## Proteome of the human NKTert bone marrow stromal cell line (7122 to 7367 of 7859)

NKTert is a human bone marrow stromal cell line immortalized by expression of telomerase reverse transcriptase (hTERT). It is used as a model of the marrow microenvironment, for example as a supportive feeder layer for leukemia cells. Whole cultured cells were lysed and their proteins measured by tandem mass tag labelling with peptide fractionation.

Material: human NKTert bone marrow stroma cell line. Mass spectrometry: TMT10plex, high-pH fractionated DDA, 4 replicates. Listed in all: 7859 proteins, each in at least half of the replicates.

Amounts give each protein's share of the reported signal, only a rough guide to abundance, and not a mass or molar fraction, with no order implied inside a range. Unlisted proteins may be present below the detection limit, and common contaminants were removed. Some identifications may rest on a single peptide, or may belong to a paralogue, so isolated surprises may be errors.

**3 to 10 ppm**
gene name	protein
ABCA1	Phospholipid-transporting ATPase ABCA1
ACSL5	Long-chain-fatty-acid--CoA ligase 5
ACSS3	Acyl-CoA synthetase short-chain family member 3, mitochondrial
ADAT3	Probable inactive tRNA-specific adenosine deaminase-like protein 3
AMN1	Protein AMN1 homolog
ANKRD16	Ankyrin repeat domain-containing protein 16
ANKRD65	Ankyrin repeat domain-containing protein 65
APBB2	Amyloid beta precursor protein binding family B member 2
ARL5B	ADP-ribosylation factor-like protein 5B
ASF1A	Histone chaperone ASF1A
ATF6	Cyclic AMP-dependent transcription factor ATF-6 alpha
ATG2A	Autophagy-related protein 2 homolog A
ATPAF2	ATP synthase mitochondrial F1 complex assembly factor 2
BLOC1S4	Biogenesis of lysosome-related organelles complex 1 subunit 4
BNIP3L	BCL2/adenovirus E1B 19 kDa protein-interacting protein 3-like
BRAF	Serine/threonine-protein kinase B-raf
C11ORF73	Protein Hikeshi
C1orf50	Uncharacterized protein C1orf50
CBX4	E3 SUMO-protein ligase CBX4
CCDC117	Coiled-coil domain-containing protein 117
CCNY	Cyclin-Y
CDK14	Cyclin-dependent kinase 14
CDKN2D	Cyclin-dependent kinase 4 inhibitor D
CGRRF1	Cell growth regulator with RING finger domain protein 1
CHST2	Carbohydrate sulfotransferase 2
CLCN5	H(+)/Cl(-) exchange transporter 5
CNOT6	CCR4-NOT transcription complex subunit 6
CPM	Carboxypeptidase M
DCTPP1	dCTP pyrophosphatase 1
DENND5B	DENN domain-containing protein 5B
DEPDC5	GATOR1 complex protein DEPDC5
DNAJC15	DnaJ homolog subfamily C member 15
DUSP5	Dual specificity protein phosphatase 5
EBF3	Transcription factor COE3
EDEM2	ER degradation-enhancing alpha-mannosidase-like protein 2
EEIG1	Early estrogen-induced gene 1 protein
EPHB2	Ephrin type-B receptor 2
ERC2	ERC protein 2
ETV6	Transcription factor ETV6
EXO5	Exonuclease V
FAM200C	Protein FAM200C
FBXL16	F-box/LRR-repeat protein 16
FEM1A	Protein fem-1 homolog A
FLAD1	FAD synthase
FOXJ2	Forkhead box protein J2
FRRS1	Ferric-chelate reductase 1
GEMIN6	Gem-associated protein 6
GSTM1	Glutathione S-transferase Mu 1
GTSE1	G2 and S phase-expressed protein 1
H1-1	Histone H1.1
HACE1	E3 ubiquitin-protein ligase HACE1
HDDC3	Guanosine-3',5'-bis(diphosphate) 3'-pyrophosphohydrolase MESH1
HEMK2	Methyltransferase HEMK2
HOXC8	Homeobox protein Hox-C8
IFFO2	Intermediate filament family orphan 2
IFI27L2	Family with sequence similarity 14, member A, isoform CRA_b
ITGB1BP1	Integrin beta 1 binding protein 1, isoform CRA_g
ITGBL1	Integrin beta-like protein 1
KCTD6	BTB/POZ domain-containing protein KCTD6
KRTCAP2	Dolichyl-diphosphooligosaccharide--protein glycosyltransferase subunit KCP2
L1RE1	LINE-1 retrotransposable element ORF1 protein
MANBAL	Protein MANBAL
MDP1	Magnesium-dependent phosphatase 1
MED10	Mediator of RNA polymerase II transcription subunit 10
MILR1	Allergin-1
MLF1	Myeloid leukemia factor 1
MLYCD	Malonyl-CoA decarboxylase, mitochondrial
MTFR1	Mitochondrial fission regulator 1
NRBP2	Nuclear receptor-binding protein 2
PAGE1	P antigen family member 1
PBX2	Pre-B-cell leukemia transcription factor 2
PDP2	[Pyruvate dehydrogenase [acetyl-transferring]]-phosphatase 2, mitochondrial
PRICKLE2	Prickle-like protein 2
RAP1GAP2	Rap1 GTPase-activating protein 2
RAP2A	Ras-related protein Rap-2a
RAPGEF1	Rap guanine nucleotide exchange factor 1
RFLNB	Refilin-B
RNF11	RING finger protein 11
SATB1	DNA-binding protein SATB1
SEC14L1	SEC14-like protein 1
SERF1A	Small EDRK-rich factor 1
SH2B3	SH2B adapter protein 3
SIRT5	NAD-dependent protein deacylase sirtuin-5, mitochondrial
SLC12A6	Solute carrier family 12 member 6
SLC25A15	Mitochondrial ornithine transporter 1
SLC30A5	Zinc transporter 5
SLC35E4	Solute carrier family 35 member E4
SMARCD3	SWI/SNF-related matrix-associated actin-dependent regulator of chromatin subfamily D member 3
SPINDOC	Spindlin interactor and repressor of chromatin-binding protein
SPPL3	Signal peptide peptidase-like 3
STARD10	PCTP-like protein
STC1	Stanniocalcin-1
STOML1	Stomatin-like protein 1
STON1-GTF2A1L	Protein STON1-GTF2A1L
TANGO2	Transport and Golgi organization protein 2 homolog
TENT2	Poly(A) RNA polymerase GLD2
TERF1	Telomeric repeat-binding factor 1
TFDP1	Transcription factor Dp-1
TIFA	TRAF-interacting protein with FHA domain-containing protein A
TIMM8A	Mitochondrial import inner membrane translocase subunit Tim8 A
TMEM9	Transmembrane protein 9
TMSB15C	Thymosin beta 15C
TPRN	Taperin
TRO	Trophinin
TSEN15	tRNA-splicing endonuclease subunit Sen15
UTY	Histone demethylase UTY
VMP1	Vacuole membrane protein 1
ZNF197	Zinc finger protein 197
ZNF410	Zinc finger protein 410
ZNF740	Zinc finger protein 740
ZNHIT3	Zinc finger HIT domain-containing protein 3
ZRANB1	Ubiquitin thioesterase ZRANB1

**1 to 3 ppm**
gene	protein
ABCC3	ATP-binding cassette sub-family C member 3
ADCK5	Uncharacterized aarF domain-containing protein kinase 5
AEN	Apoptosis-enhancing nuclease
AFAP1L1	Actin filament-associated protein 1-like 1
ALDH1L1	Cytosolic 10-formyltetrahydrofolate dehydrogenase
AMD1	S-adenosylmethionine decarboxylase proenzyme
ANKH	Mineralization regulator ANKH
APBA1	Amyloid-beta A4 precursor protein-binding family A member 1
APOBEC3F	DNA dC->dU-editing enzyme APOBEC-3F
ARL15	ADP-ribosylation factor-like protein 15
ATF2	Cyclic AMP-dependent transcription factor ATF-2
ATXN7	Ataxin-7
ATXN7L3B	Ataxin-7-like protein 3B
B3GNT9	UDP-GlcNAc:betaGal beta-1,3-N-acetylglucosaminyltransferase 9
BTBD6	BTB/POZ domain-containing protein 6
C1orf52	UPF0690 protein C1orf52
C9orf40	Uncharacterized protein C9orf40
CACHD1	VWFA and cache domain-containing protein 1
CD320	CD320 antigen
CEP44	Centrosomal protein of 44 kDa
CHCHD7	Coiled-coil-helix-coiled-coil-helix domain-containing protein 7
CHPT1	Cholinephosphotransferase 1
CHSY3	Chondroitin sulfate synthase 3
CMIP	C-Maf-inducing protein
CNOT6L	CCR4-NOT transcription complex subunit 6-like
CNPY4	Protein canopy homolog 4
CNTROB	Centrobin
CPTP	Ceramide-1-phosphate transfer protein
DHRS9	Dehydrogenase/reductase SDR family member 9
DNAJB9	DnaJ homolog subfamily B member 9
DOLK	Dolichol kinase
DTWD2	tRNA-uridine aminocarboxypropyltransferase 2
DUSP6	Dual-specificity protein phosphatase 6
ECE2	Endothelin-converting enzyme 2
EFNB2	Ephrin-B2
EIF4EBP1	Eukaryotic translation initiation factor 4E-binding protein 1
EPB41L5	Band 4.1-like protein 5
EPHA6	Ephrin type-A receptor 6
EPHB1	Ephrin type-B receptor 1
FAM86C2P	Putative protein FAM86C2P
FASTKD1	FAST kinase domain-containing protein 1, mitochondrial
FAT4	Protocadherin Fat 4
FBXL2	F-box/LRR-repeat protein 2
FGF1	Fibroblast growth factor 1
FGFR1	Fibroblast growth factor receptor
FIBCD1	Fibrinogen C domain-containing protein 1
FLI1	Friend leukemia integration 1 transcription factor
FMN1	Formin-1
GINS2	DNA replication complex GINS protein PSF2
GLT8D2	Glycosyltransferase 8 domain-containing protein 2
GMNC	Geminin coiled-coil domain-containing protein 1
GRK3	G protein-coupled receptor kinase 3
HGSNAT	Heparan-alpha-glucosaminide N-acetyltransferase
HOOK2	Protein Hook homolog 2
HSD17B2	Estradiol 17-beta-dehydrogenase 2
HSPBAP1	HSPB1-associated protein 1
ID1	DNA-binding protein inhibitor ID-1
IDUA	Alpha-L-iduronidase
IFT22	Intraflagellar transport protein 22 homolog
IL16	Pro-interleukin-16
ING2	Inhibitor of growth protein 2
KCT2	Keratinocyte-associated transmembrane protein 2
KDM5B	Jumonji, AT rich interactive domain 1B (RBP2-like), isoform CRA_a
KIAA0319L	Dyslexia-associated protein KIAA0319-like protein
LAMA1	Laminin subunit alpha-1
LPAR1	LPAR1 protein
LRRC1	Leucine-rich repeat-containing protein 1
MAGEA10	Melanoma-associated antigen 10
MAGEA3	Melanoma-associated antigen 3
MARCHF6	E3 ubiquitin-protein ligase MARCHF6
MAST2	Microtubule-associated serine/threonine-protein kinase 2
MCL1	Induced myeloid leukemia cell differentiation protein Mcl-1
MFSD8	Major facilitator superfamily domain-containing protein 8
MIS12	Protein MIS12 homolog
MLPH	Melanophilin
MOCS1	Molybdenum cofactor biosynthesis protein 1
MTHFR	Methylenetetrahydrofolate reductase (NADPH)
MTHFSD	Methenyltetrahydrofolate synthase domain-containing protein
MVB12A	Multivesicular body subunit 12A
MVB12B	Multivesicular body subunit 12B
MYPN	Myopalladin
NAALAD2	N-acetylated-alpha-linked acidic dipeptidase 2
NCOA6	Nuclear receptor coactivator 6
NFIL3	Nuclear factor interleukin-3-regulated protein
NFYB	Nuclear transcription factor Y subunit beta
NUDT8	Mitochondrial coenzyme A diphosphatase NUDT8
OGG1	N-glycosylase/DNA lyase
OSTM1	Osteopetrosis-associated transmembrane protein 1
PAPPA	Pappalysin-1
PARD3B	Partitioning defective 3 homolog B
PDCD2L	Programmed cell death protein 2-like
PDE8A	High affinity cAMP-specific and IBMX-insensitive 3',5'-cyclic phosphodiesterase 8A
PHETA1	Sesquipedalian-1
PLEKHG5	Pleckstrin homology domain-containing family G member 5
PLPP6	Polyisoprenoid diphosphate/phosphate phosphohydrolase PLPP6
POLR3K	DNA-directed RNA polymerase III subunit RPC10
POMP	Proteasome maturation protein
PRKAA2	5'-AMP-activated protein kinase catalytic subunit alpha-2
PRKAG2	5'-AMP-activated protein kinase subunit gamma-2
PRKY	Putative serine/threonine-protein kinase PRKY
PYCARD	Apoptosis-associated speck-like protein containing a CARD
RNF149	E3 ubiquitin-protein ligase RNF149
SCAP	Sterol regulatory element-binding protein cleavage-activating protein
SEMA5A	Semaphorin-5A
SGK3	Serine/threonine-protein kinase Sgk3
SLC10A4	Sodium/bile acid cotransporter 4
SLC35G2	Solute carrier family 35 member G2
SMAD5	Mothers against decapentaplegic homolog 5
SOS2	Son of sevenless homolog 2
SP140L	Nuclear body protein SP140-like protein
SPICE1	Spindle and centriole-associated protein 1
SRSF8	Serine/arginine-rich splicing factor 8
ST3GAL4	CMP-N-acetylneuraminate-beta-galactosamide-alpha-2,3-sialyltransferase 4
SUV39H2	Histone-lysine N-methyltransferase SUV39H2
TARBP1	tRNA (guanosine(18)-2'-O)-methyltransferase TARBP1
TBC1D22B	TBC1 domain family member 22B
TCEA2	Transcription elongation factor A protein 2
TGIF1	Homeobox protein TGIF1
TIMM17B	Mitochondrial import inner membrane translocase subunit Tim17-B
TMEM161B	Transmembrane protein 161B
TMEM168	Transmembrane protein 168
TNFRSF10A	Tumor necrosis factor receptor superfamily member 10A
TPST2	Protein-tyrosine sulfotransferase 2
TUBAL3	Tubulin alpha chain-like 3
TXNRD3	Thioredoxin reductase 3
UBE2E3	Ubiquitin-conjugating enzyme E2 E3
UBXN2A	UBX domain-containing protein 2A
UQCC3	Ubiquinol-cytochrome-c reductase complex assembly factor 3
UXS1	UDP-glucuronic acid decarboxylase 1
VPS37C	Vacuolar protein sorting-associated protein 37C
WDR91	WD repeat-containing protein 91
WRAP53	Telomerase Cajal body protein 1
ZHX1	Zinc fingers and homeoboxes protein 1
ZNF346	Zinc finger protein 346